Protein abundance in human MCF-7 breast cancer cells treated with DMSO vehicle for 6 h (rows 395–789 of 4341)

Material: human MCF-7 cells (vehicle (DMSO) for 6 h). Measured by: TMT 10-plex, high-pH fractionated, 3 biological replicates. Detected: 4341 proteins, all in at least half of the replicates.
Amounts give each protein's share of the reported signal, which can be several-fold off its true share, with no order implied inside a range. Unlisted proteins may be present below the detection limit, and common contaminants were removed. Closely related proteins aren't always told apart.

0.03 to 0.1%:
ABAT 4-aminobutyrate aminotransferase, mitochondrial
ACADVL Very long-chain specific acyl-CoA dehydrogenase, mitochondrial
ACTL6A Actin-like protein 6A
ACTR2 Actin-related protein 2
ADH5 Alcohol dehydrogenase class-3
ADK Adenosine kinase
AIFM1 Apoptosis-inducing factor 1, mitochondrial
AIMP1 Aminoacyl tRNA synthase complex-interacting multifunctional protein 1
AK2 Adenylate kinase 2, mitochondrial
AKAP9 A-kinase anchor protein 9
ALDH7A1 Alpha-aminoadipic semialdehyde dehydrogenase
ANXA11 Annexin A11
ANXA3 Annexin A3
ANXA4 Annexin A4
ANXA6 Annexin A6
ANXA7 Annexin A7
AP2B1 AP-2 complex subunit beta
AP2M1 AP-2 complex subunit mu
AP3B1 AP-3 complex subunit beta-1
APEX1 DNA repair nuclease/redox regulator APEX1
ARCN1 Coatomer subunit delta
ARF3 ADP-ribosylation factor 3
ARF4 ADP-ribosylation factor 4
ARMT1 Damage-control phosphatase ARMT1
ARPC2 Actin-related protein 2/3 complex subunit 2
ASS1 Argininosuccinate synthase
ATP5PD ATP synthase peripheral stalk subunit d, mitochondrial
ATP5PO ATP synthase peripheral stalk subunit OSCP, mitochondrial
ATP6V1A V-type proton ATPase catalytic subunit A
ATXN2L Ataxin-2-like protein
BAG6 Large proline-rich protein BAG6
BCAP31 B-cell receptor-associated protein 31
BCLAF1 Bcl-2-associated transcription factor 1
BZW2 eIF5-mimic protein 1
C1QBP Complement component 1 Q subcomponent-binding protein, mitochondrial
CALU Calumenin
CBR1 Carbonyl reductase [NADPH] 1
CBX5 Chromobox protein homolog 5
CCAR2 Cell cycle and apoptosis regulator protein 2
CCDC6 Coiled-coil domain-containing protein 6
CD9 CD9 antigen
CDK11B Cyclin-dependent kinase 11B
CDV3 Protein CDV3 homolog
CGN Cingulin
CHCHD3 MICOS complex subunit MIC19
CHERP Calcium homeostasis endoplasmic reticulum protein
CHMP4B Charged multivesicular body protein 4b
CLINT1 Clathrin interactor 1
CLTB Clathrin light chain B
CNDP2 Cytosolic non-specific dipeptidase
COPG1 Coatomer subunit gamma-1
COPS4 COP9 signalosome complex subunit 4
CORO1B Coronin-1B
COX4I1 Cytochrome c oxidase subunit 4 isoform 1, mitochondrial
CPNE3 Copine-3
CPSF6 Cleavage and polyadenylation specificity factor subunit 6
CSK Tyrosine-protein kinase CSK
CSRP1 Cysteine and glycine-rich protein 1
CSTF2 Cleavage stimulation factor subunit 2
DARS2 Aspartate--tRNA ligase, mitochondrial
DBNL Drebrin-like protein
DCTN2 Dynactin subunit 2
DDX17 Probable ATP-dependent RNA helicase DDX17
DDX18 ATP-dependent RNA helicase DDX18
DDX19A ATP-dependent RNA helicase DDX19A
DDX21 Nucleolar RNA helicase 2
DDX23 Probable ATP-dependent RNA helicase DDX23
DDX27 Probable ATP-dependent RNA helicase DDX27
DDX39B Spliceosome RNA helicase DDX39B
DDX42 ATP-dependent RNA helicase DDX42
DECR1 2,4-dienoyl-CoA reductase [(3E)-enoyl-CoA-producing], mitochondrial
DEK Protein DEK
DIAPH1 Protein diaphanous homolog 1
DKC1 H/ACA ribonucleoprotein complex subunit DKC1
DLST Dihydrolipoyllysine-residue succinyltransferase component of 2-oxoglutarate dehydrogenase complex, mitochondrial
DNAJA1 DnaJ homolog subfamily A member 1
DNAJB1 DnaJ homolog subfamily B member 1
DNAJC8 DnaJ homolog subfamily C member 8
DNM2 Dynamin-2
DYNC1LI1 Cytoplasmic dynein 1 light intermediate chain 1
ECH1 Delta(3,5)-Delta(2,4)-dienoyl-CoA isomerase, mitochondrial
EDC4 Enhancer of mRNA-decapping protein 4
EIF2S1 Eukaryotic translation initiation factor 2 subunit 1
EIF2S2 Eukaryotic translation initiation factor 2 subunit 2
EIF2S3 Eukaryotic translation initiation factor 2 subunit 3
EIF3CL Eukaryotic translation initiation factor 3 subunit C-like protein
EIF3E Eukaryotic translation initiation factor 3 subunit E
EIF3G Eukaryotic translation initiation factor 3 subunit G
EIF3I Eukaryotic translation initiation factor 3 subunit I
EIF3J Eukaryotic translation initiation factor 3 subunit J
EIF3L Eukaryotic translation initiation factor 3 subunit L
EIF4A3 Eukaryotic initiation factor 4A-III
EIF4G2 Eukaryotic translation initiation factor 4 gamma 2
EIF5 Eukaryotic translation initiation factor 5
EIF5B Eukaryotic translation initiation factor 5B
ELAVL1 ELAV-like protein 1
ELOB Elongin-B
ENSA Alpha-endosulfine
ERH Enhancer of rudimentary homolog
ERP44 Endoplasmic reticulum resident protein 44
ESD S-formylglutathione hydrolase
ESYT1 Extended synaptotagmin-1
EVPL Envoplakin
FABP5 Fatty acid-binding protein 5
FAM120A Constitutive coactivator of PPAR-gamma-like protein 1
FARSB Phenylalanine--tRNA ligase beta subunit
FBL rRNA 2'-O-methyltransferase fibrillarin
FEN1 Flap endonuclease 1
FH Fumarate hydratase, mitochondrial
FKBP3 Peptidyl-prolyl cis-trans isomerase FKBP3
FUBP3 Far upstream element-binding protein 3
GATD3 Glutamine amidotransferase-like class 1 domain-containing protein 3, mitochondrial
GDI1 Rab GDP dissociation inhibitor alpha
GEMIN5 Gem-associated protein 5
GFM1 Elongation factor G, mitochondrial
GFPT1 Glutamine--fructose-6-phosphate aminotransferase [isomerizing] 1
GGCT Gamma-glutamylcyclotransferase
GLG1 Golgi apparatus protein 1
GLO1 Lactoylglutathione lyase
GLOD4 Glyoxalase domain-containing protein 4
GLRX3 Glutaredoxin-3
GNAS Guanine nucleotide-binding protein G(s) subunit alpha isoforms XLas
GNB2 Guanine nucleotide-binding protein G(I)/G(S)/G(T) subunit beta-2
GPD1L Glycerol-3-phosphate dehydrogenase 1-like protein
GRB2 Growth factor receptor-bound protein 2
GRPEL1 GrpE protein homolog 1, mitochondrial
GSR Glutathione reductase, mitochondrial
GSS Glutathione synthetase
GSTM3 Glutathione S-transferase Mu 3
GSTO1 Glutathione S-transferase omega-1
H1-10 Histone H1.10
HARS1 Histidine--tRNA ligase, cytoplasmic
HCFC1 Host cell factor 1
HEXA Beta-hexosaminidase subunit alpha
HEXB Beta-hexosaminidase subunit beta
HGS Hepatocyte growth factor-regulated tyrosine kinase substrate
HMGCS1 Hydroxymethylglutaryl-CoA synthase, cytoplasmic
HMGN1 Non-histone chromosomal protein HMG-14
HNRNPA0 Heterogeneous nuclear ribonucleoprotein A0
HNRNPDL Heterogeneous nuclear ribonucleoprotein D-like
HNRNPF Heterogeneous nuclear ribonucleoprotein F
HNRNPH3 Heterogeneous nuclear ribonucleoprotein H3
HNRNPUL1 Heterogeneous nuclear ribonucleoprotein U-like protein 1
HP1BP3 Heterochromatin protein 1-binding protein 3
HPRT1 Hypoxanthine-guanine phosphoribosyltransferase
HSD17B10 3-hydroxyacyl-CoA dehydrogenase type-2
HSD17B4 Peroxisomal multifunctional enzyme type 2
HTATSF1 17S U2 SnRNP complex component HTATSF1
IARS1 Isoleucine--tRNA ligase, cytoplasmic
IARS2 Isoleucine--tRNA ligase, mitochondrial
IDE Insulin-degrading enzyme
IDH3A Isocitrate dehydrogenase [NAD] subunit alpha, mitochondrial
ILF2 Interleukin enhancer-binding factor 2
IPO4 Importin-4
IPO5 Importin-5
IPO7 Importin-7
ISOC1 Isochorismatase domain-containing protein 1
IST1 IST1 homolog
ITGB1 Integrin beta-1
IVD Isovaleryl-CoA dehydrogenase, mitochondrial
JPT2 Jupiter microtubule associated homolog 2
JUP Junction plakoglobin
KHDRBS1 KH domain-containing, RNA-binding, signal transduction-associated protein 1
KPNA2 Importin subunit alpha-1
KYNU Kynureninase
LARP1 La-related protein 1
LASP1 LIM and SH3 domain protein 1
LETM1 Mitochondrial proton/calcium exchanger protein
LGALS1 Galectin-1
LRRC47 Leucine-rich repeat-containing protein 47
LRRC59 Leucine-rich repeat-containing protein 59
LUC7L2 Putative RNA-binding protein Luc7-like 2
MAGED2 Melanoma-associated antigen D2
MAPRE1 Microtubule-associated protein RP/EB family member 1
MARCKSL1 MARCKS-related protein
MARS1 Methionine--tRNA ligase, cytoplasmic
MAT2A S-adenosylmethionine synthase isoform type-2
MCCC2 Methylcrotonoyl-CoA carboxylase beta chain, mitochondrial
MCM5 DNA replication licensing factor MCM5
MESD LRP chaperone MESD
MSH2 DNA mismatch repair protein Msh2
MTPN Myotrophin
MVP Major vault protein
MYH10 Myosin-10
MYL12B Myosin regulatory light chain 12B
MYO1C Unconventional myosin-Ic
NAA15 N-alpha-acetyltransferase 15, NatA auxiliary subunit
NACA Nascent polypeptide-associated complex subunit alpha, muscle-specific form
NAMPT Nicotinamide phosphoribosyltransferase
NANS N-acetylneuraminate-9-phosphate synthase
NAP1L1 Nucleosome assembly protein 1-like 1
NAPA Alpha-soluble NSF attachment protein
NDUFS1 NADH-ubiquinone oxidoreductase 75 kDa subunit, mitochondrial
NIBAN2 Protein Niban 2
NIT2 Omega-amidase NIT2
NNT NAD(P) transhydrogenase, mitochondrial
NOP2 28S rRNA (cytosine(4447)-C(5))-methyltransferase
NOP58 Nucleolar protein 58
NQO1 NAD(P)H dehydrogenase [quinone] 1
NSFL1C NSFL1 cofactor p47
NSUN2 RNA cytosine C(5)-methyltransferase NSUN2
NUP93 Nuclear pore complex protein Nup93
NUP98 Nuclear pore complex protein Nup98-Nup96
NUTF2 Nuclear transport factor 2
OGA Protein O-GlcNAcase
OGDH 2-oxoglutarate dehydrogenase complex component E1
OLA1 Obg-like ATPase 1
OTUB1 Ubiquitin thioesterase OTUB1
PABPN1 Polyadenylate-binding protein 2
PC Pyruvate carboxylase, mitochondrial
PCK2 Phosphoenolpyruvate carboxykinase [GTP], mitochondrial
PDAP1 28 kDa heat- and acid-stable phosphoprotein
PDCD5 Programmed cell death protein 5
PDXDC1 Pyridoxal-dependent decarboxylase domain-containing protein 1
PFDN6 Prefoldin subunit 6
PFKL ATP-dependent 6-phosphofructokinase, liver type
PGM2 Phosphopentomutase
PITRM1 Presequence protease, mitochondrial
PLIN3 Perilipin-3
PLS1 Plastin-1
PNN Pinin
PNP Purine nucleoside phosphorylase
PNPT1 Polyribonucleotide nucleotidyltransferase 1, mitochondrial
PPA2 Inorganic pyrophosphatase 2, mitochondrial
PPID Peptidyl-prolyl cis-trans isomerase D
PPIF Peptidyl-prolyl cis-trans isomerase F, mitochondrial
PPP1CB Serine/threonine-protein phosphatase PP1-beta catalytic subunit
PPP1R7 Protein phosphatase 1 regulatory subunit 7
PRDX5 Peroxiredoxin-5, mitochondrial
PREP Prolyl endopeptidase
PRMT5 Protein arginine N-methyltransferase 5
PRPF40A Pre-mRNA-processing factor 40 homolog A
PRPF6 Pre-mRNA-processing factor 6
PSMA1 Proteasome subunit alpha type-1
PSMA4 Proteasome subunit alpha type-4
PSMB5 Proteasome subunit beta type-5
PSMC4 26S proteasome regulatory subunit 6B
PSMD12 26S proteasome non-ATPase regulatory subunit 12
PSMD13 26S proteasome non-ATPase regulatory subunit 13
PSMD3 26S proteasome non-ATPase regulatory subunit 3
PSMD4 26S proteasome non-ATPase regulatory subunit 4
PSME2 Proteasome activator complex subunit 2
PTMA Prothymosin alpha
PTPN1 Tyrosine-protein phosphatase non-receptor type 1
QARS1 Glutamine--tRNA ligase
RAB11B Ras-related protein Rab-11B
RAB14 Ras-related protein Rab-14
RAB2A Ras-related protein Rab-2A
RAB7A Ras-related protein Rab-7a
RAD23B UV excision repair protein RAD23 homolog B
RAD50 DNA repair protein RAD50
RALY RNA-binding protein Raly
RANBP1 Ran-specific GTPase-activating protein
RANGAP1 Ran GTPase-activating protein 1
RAP1B Ras-related protein Rap-1b
RARS1 Arginine--tRNA ligase, cytoplasmic
RBBP7 Histone-binding protein RBBP7
RBM25 RNA-binding protein 25
RBM4 RNA-binding protein 4
RCC2 Protein RCC2
RCN2 Reticulocalbin-2
RNPEP Aminopeptidase B
RPA1 Replication protein A 70 kDa DNA-binding subunit
RPL10 Large ribosomal subunit protein uL16
RPL11 Large ribosomal subunit protein uL5
RPL12 Large ribosomal subunit protein uL11
RPL13 Large ribosomal subunit protein eL13
RPL15 Large ribosomal subunit protein eL15
RPL18 Large ribosomal subunit protein eL18
RPL18A Large ribosomal subunit protein eL20
RPL21 Large ribosomal subunit protein eL21
RPL23 Large ribosomal subunit protein uL14
RPL24 Large ribosomal subunit protein eL24
RPL26 Large ribosomal subunit protein uL24
RPL27 Large ribosomal subunit protein eL27
RPL27A Large ribosomal subunit protein uL15
RPL28 Large ribosomal subunit protein eL28
RPL30 Large ribosomal subunit protein eL30
RPL32 Large ribosomal subunit protein eL32
RPL34 Large ribosomal subunit protein eL34
RPL35A Large ribosomal subunit protein eL33
RPL36 Large ribosomal subunit protein eL36
RPL37A Large ribosomal subunit protein eL43
RPL38 Large ribosomal subunit protein eL38
RPL8 Large ribosomal subunit protein uL2
RPL9 Large ribosomal subunit protein uL6
RPN1 Dolichyl-diphosphooligosaccharide--protein glycosyltransferase subunit 1
RPS10 Small ribosomal subunit protein eS10
RPS13 Small ribosomal subunit protein uS15
RPS15A Small ribosomal subunit protein uS8
RPS17 Small ribosomal subunit protein eS17
RPS18 Small ribosomal subunit protein uS13
RPS21 Small ribosomal subunit protein eS21
RPS24 Small ribosomal subunit protein eS24
RPS25 Small ribosomal subunit protein eS25
RPS5 Small ribosomal subunit protein uS7
RPS7 Small ribosomal subunit protein eS7
RRM1 Ribonucleoside-diphosphate reductase large subunit
RTCB RNA-splicing ligase RtcB homolog
RTRAF RNA transcription, translation and transport factor protein
S100A10 Protein S100-A10
S100A13 Protein S100-A13
SAFB Scaffold attachment factor B1
SAP18 Histone deacetylase complex subunit SAP18
SARS1 Serine--tRNA ligase, cytoplasmic
SART1 U4/U6.U5 tri-snRNP-associated protein 1
SCRIB Protein scribble homolog
SDHA Succinate dehydrogenase [ubiquinone] flavoprotein subunit, mitochondrial
SEC23IP SEC23-interacting protein
SEC24C Protein transport protein Sec24C
SEPTIN11 Septin-11
SEPTIN2 Septin-2
SEPTIN7 Septin-7
SF3B1 Splicing factor 3B subunit 1
SFN 14-3-3 protein sigma
SH3BGRL Adapter SH3BGRL
SH3GLB2 Endophilin-B2
SHMT1 Serine hydroxymethyltransferase, cytosolic
SHTN1 Shootin-1
SKP1 S-phase kinase-associated protein 1
SLC25A3 Solute carrier family 25 member 3
SLK STE20-like serine/threonine-protein kinase
SMARCA5 SWI/SNF-related matrix-associated actin-dependent regulator of chromatin subfamily A member 5
SMARCC2 SWI/SNF complex subunit SMARCC2
SMC2 Structural maintenance of chromosomes protein 2
SMS Spermine synthase
SNRPA U1 small nuclear ribonucleoprotein A
SNRPD2 Small nuclear ribonucleoprotein Sm D2
SNX2 Sorting nexin-2
SNX6 Sorting nexin-6
SPAG9 C-Jun-amino-terminal kinase-interacting protein 4
SRP9 Signal recognition particle 9 kDa protein
SRRM2 Serine/arginine repetitive matrix protein 2
SRRT Serrate RNA effector molecule homolog
SRSF6 Serine/arginine-rich splicing factor 6
SRSF7 Serine/arginine-rich splicing factor 7
SRSF9 Serine/arginine-rich splicing factor 9
SSBP1 Single-stranded DNA-binding protein, mitochondrial
STAU1 Double-stranded RNA-binding protein Staufen homolog 1
STRAP Serine-threonine kinase receptor-associated protein
STRBP Spermatid perinuclear RNA-binding protein
STUB1 E3 ubiquitin-protein ligase CHIP
SUB1 Activated RNA polymerase II transcriptional coactivator p15
SUGT1 Protein SGT1 homolog
SYAP1 Synapse-associated protein 1
TAF15 TATA-binding protein-associated factor 2N
TARS1 Threonine--tRNA ligase 1, cytoplasmic
TBCA Tubulin-specific chaperone A
TBCB Tubulin-folding cofactor B
THRAP3 Thyroid hormone receptor-associated protein 3
TJP1 Tight junction protein 1
TMOD3 Tropomodulin-3
TMSB4X Thymosin beta-4
TRA2B Transformer-2 protein homolog beta
TRIP11 Thyroid receptor-interacting protein 11
TSFM Elongation factor Ts, mitochondrial
TUBB3 Tubulin beta-3 chain
TXN Thioredoxin
TXNDC5 Thioredoxin domain-containing protein 5
TXNRD1 Thioredoxin reductase 1, cytoplasmic
U2AF2 Splicing factor U2AF 65 kDa subunit
UBAP2L Ubiquitin-associated protein 2-like
UBE2I SUMO-conjugating enzyme UBC9
UBE2M NEDD8-conjugating enzyme Ubc12
UBE2N Ubiquitin-conjugating enzyme E2 N
UBE2V2 Ubiquitin-conjugating enzyme E2 variant 2
UBR4 E3 ubiquitin-protein ligase UBR4
UBTF Nucleolar transcription factor 1
UGGT1 UDP-glucose:glycoprotein glucosyltransferase 1
UMPS Uridine 5'-monophosphate synthase
UNC45A Protein unc-45 homolog A
UQCRC1 Cytochrome b-c1 complex subunit 1, mitochondrial
USO1 General vesicular transport factor p115
USP10 Ubiquitin carboxyl-terminal hydrolase 10
USP14 Ubiquitin carboxyl-terminal hydrolase 14
USP7 Ubiquitin carboxyl-terminal hydrolase 7
USP9X Ubiquitin carboxyl-terminal hydrolase 9X
VARS1 Valine--tRNA ligase
VBP1 Prefoldin subunit 3
VPS35 Vacuolar protein sorting-associated protein 35
VPS4A Vacuolar protein sorting-associated protein 4A
WARS1 Tryptophan--tRNA ligase, cytoplasmic
XRN2 5'-3' exoribonuclease 2
YBX3 Y-box-binding protein 3
YWHAB 14-3-3 protein beta/alpha

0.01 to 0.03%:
ADNP Activity-dependent neuroprotector homeobox protein
AKR1A1 Aldo-keto reductase family 1 member A1
ARHGAP1 Rho GTPase-activating protein 1
CSTB Cystatin-B
FDPS Farnesyl pyrophosphate synthase
HINT1 Adenosine 5'-monophosphoramidase HINT1
NPLOC4 Nuclear protein localization protein 4 homolog
SART3 Spliceosome associated factor 3, U4/U6 recycling protein
SNRNP70 U1 small nuclear ribonucleoprotein 70 kDa
UQCRFS1 Cytochrome b-c1 complex subunit Rieske, mitochondrial